## Effect of Saccharina latissima fucoidan on the proteome of IFN-gamma/LPS-polarized human THP-1 macrophages

PMA-differentiated THP-1 macrophages were polarized toward an M1-like state with IFN-gamma and LPS for 48 hours, either with or without fucoidan from the brown alga Saccharina latissima. Fucoidans are sulfated, fucose-rich polysaccharides from brown algae with reported anti-inflammatory activity.

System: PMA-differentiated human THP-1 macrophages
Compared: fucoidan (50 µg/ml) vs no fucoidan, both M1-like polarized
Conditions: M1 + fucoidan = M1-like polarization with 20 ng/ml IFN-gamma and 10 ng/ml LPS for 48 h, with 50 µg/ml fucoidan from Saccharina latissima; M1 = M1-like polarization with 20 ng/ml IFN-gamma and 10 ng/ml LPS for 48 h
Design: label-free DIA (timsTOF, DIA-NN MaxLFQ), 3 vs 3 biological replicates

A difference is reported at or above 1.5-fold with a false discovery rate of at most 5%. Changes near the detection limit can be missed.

Of 5451 proteins tested, 8 were higher and 31 lower in “M1 + fucoidan” than in “M1”.

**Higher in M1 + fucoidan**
{"symbol": "FN1", "accession": "P02751", "description": "Fibronectin", "fold": "1.9x", "consistent replicates": "3/3"}
{"symbol": "LYZ", "accession": "P61626", "description": "Lysozyme C", "fold": "1.8x", "consistent replicates": "3/3"}
{"symbol": "CDK1", "accession": "P06493", "description": "Cyclin-dependent kinase 1", "fold": "1.8x", "consistent replicates": "3/3"}
{"symbol": "PLD3", "accession": "Q8IV08", "description": "5'-3' exonuclease PLD3", "fold": "1.7x", "consistent replicates": "3/3"}
{"symbol": "MCM7", "accession": "P33993", "description": "DNA replication licensing factor MCM7", "fold": "1.6x", "consistent replicates": "3/3"}
{"symbol": "MCM6", "accession": "Q14566", "description": "DNA replication licensing factor MCM6", "fold": "1.5x", "consistent replicates": "3/3"}
{"symbol": "CD163", "accession": "Q86VB7", "description": "Scavenger receptor cysteine-rich type 1 protein M130", "fold": "1.5x", "consistent replicates": "3/3"}
{"symbol": "MCM4", "accession": "P33991", "description": "DNA replication licensing factor MCM4", "fold": "1.5x", "consistent replicates": "3/3"}

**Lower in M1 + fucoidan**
{"symbol": "GBP5", "accession": "Q96PP8", "name": "Guanylate-binding protein 5", "fold": "3.1x", "consistent replicates": "3/3"}
{"symbol": "WARS1", "accession": "P23381", "name": "Tryptophan--tRNA ligase, cytoplasmic", "fold": "2.7x", "consistent replicates": "3/3"}
{"symbol": "IFIT3", "accession": "O14879", "name": "Interferon-induced protein with tetratricopeptide repeats 3", "fold": "2.4x", "consistent replicates": "3/3"}
{"symbol": "RRM2", "accession": "P31350", "name": "Ribonucleoside-diphosphate reductase subunit M2", "fold": "2.3x", "consistent replicates": "2/2"}
{"symbol": "GBP1", "accession": "P32455", "name": "Guanylate-binding protein 1", "fold": "2.3x", "consistent replicates": "3/3"}
{"symbol": "HLA-DQB1", "accession": "P01920", "name": "HLA class II histocompatibility antigen, DQ beta 1 chain", "fold": "2.2x", "consistent replicates": "3/3"}
{"symbol": "C1QC", "accession": "P02747", "name": "Complement C1q subcomponent subunit C", "fold": "2.2x", "consistent replicates": "3/3"}
{"symbol": "HLA-DMB", "accession": "P28068", "name": "HLA class II histocompatibility antigen, DM beta chain", "fold": "2.1x", "consistent replicates": "3/3"}
{"symbol": "HLA-DPB1", "accession": "P04440", "name": "HLA class II histocompatibility antigen, DP beta 1 chain", "fold": "2x", "consistent replicates": "3/3"}
{"symbol": "GBP2", "accession": "P32456", "name": "Guanylate-binding protein 2", "fold": "2x", "consistent replicates": "3/3"}
{"symbol": "IFIT1", "accession": "P09914", "name": "Antiviral innate immune response effector IFIT1", "fold": "2x", "consistent replicates": "3/3"}
{"symbol": "ITGB7", "accession": "P26010", "name": "Integrin beta-7", "fold": "2x", "consistent replicates": "3/3"}
{"symbol": "HLA-DQA2", "accession": "P01906", "name": "HLA class II histocompatibility antigen, DQ alpha 2 chain", "fold": "1.9x", "consistent replicates": "3/3"}
{"symbol": "LGALS3BP", "accession": "Q08380", "name": "Galectin-3-binding protein", "fold": "1.9x", "consistent replicates": "3/3"}
{"symbol": "CD74", "accession": "P04233", "name": "HLA class II histocompatibility antigen gamma chain", "fold": "1.9x", "consistent replicates": "3/3"}
{"symbol": "TRIM22", "accession": "Q8IYM9", "name": "E3 ubiquitin-protein ligase TRIM22", "fold": "1.8x", "consistent replicates": "3/3"}
{"symbol": "APOL2", "accession": "Q9BQE5", "name": "Apolipoprotein L2", "fold": "1.8x", "consistent replicates": "3/3"}
{"symbol": "HLA-DPA1", "accession": "P20036", "name": "HLA class II histocompatibility antigen, DP alpha 1 chain", "fold": "1.8x", "consistent replicates": "3/3"}
{"symbol": "GK", "accession": "P32189", "name": "Glycerol kinase", "fold": "1.8x", "consistent replicates": "3/3"}
{"symbol": "ITGAM", "accession": "P11215", "name": "Integrin alpha-M", "fold": "1.7x", "consistent replicates": "3/3"}
{"symbol": "ISG15", "accession": "P05161", "name": "Ubiquitin-like protein ISG15", "fold": "1.7x", "consistent replicates": "3/3"}
{"symbol": "RNF213", "accession": "Q63HN8", "name": "E3 ubiquitin-protein ligase RNF213", "fold": "1.7x", "consistent replicates": "3/3"}
{"symbol": "HLA-DRA", "accession": "P01903", "name": "HLA class II histocompatibility antigen, DR alpha chain", "fold": "1.7x", "consistent replicates": "3/3"}
{"symbol": "MX2", "accession": "P20592", "name": "Interferon-induced GTP-binding protein Mx2", "fold": "1.6x", "consistent replicates": "3/3"}
{"symbol": "OAS2", "accession": "P29728", "name": "2'-5'-oligoadenylate synthase 2", "fold": "1.6x", "consistent replicates": "3/3"}
{"symbol": "TYMP", "accession": "P19971", "name": "Thymidine phosphorylase", "fold": "1.6x", "consistent replicates": "3/3"}
{"symbol": "HLA-DRB1", "accession": "P01911", "name": "HLA class II histocompatibility antigen, DRB1 beta chain", "fold": "1.6x", "consistent replicates": "3/3"}
{"symbol": "ITGAX", "accession": "P20702", "name": "Integrin alpha-X", "fold": "1.6x", "consistent replicates": "3/3"}
{"symbol": "OTULINL", "accession": "Q9NUU6", "name": "Inactive ubiquitin thioesterase OTULINL", "fold": "1.5x", "consistent replicates": "3/3"}
{"symbol": "GIMAP4", "accession": "Q9NUV9", "name": "GTPase IMAP family member 4", "fold": "1.5x", "consistent replicates": "3/3"}
{"symbol": "P2RX7", "accession": "Q99572", "name": "P2X purinoceptor 7", "fold": "1.5x", "consistent replicates": "3/3"}

Most decreases are interferon-inducible proteins, including guanylate-binding proteins, IFIT proteins, ISG15, MX2, MHC class II chains with CD74, and WARS1, so fucoidan dampens the IFN-gamma/LPS response rather than abolishing it. Sulfated polysaccharides can bind cytokines such as IFN-gamma, so reduced availability of the stimulus is one possible route. The small rises in MCM proteins and CDK1 point the opposite way to the loss of replication proteins that accompanies M1 polarization.